Title: ambp – Protein AMBP in Danio rerio

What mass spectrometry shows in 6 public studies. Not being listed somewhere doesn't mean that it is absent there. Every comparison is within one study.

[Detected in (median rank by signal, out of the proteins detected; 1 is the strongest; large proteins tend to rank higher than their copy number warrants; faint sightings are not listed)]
embryo  rank 1000 of 3800 (1 study)
liver  rank 1700 of 5200 (1 study)
eye  rank 1500 of 2700 (1 study)
sperm  rank 2400 of 4700 (1 study)
larval trunk  rank 3600 of 5700 (1 study)
atrium  rank 3700 of 5300 (1 study)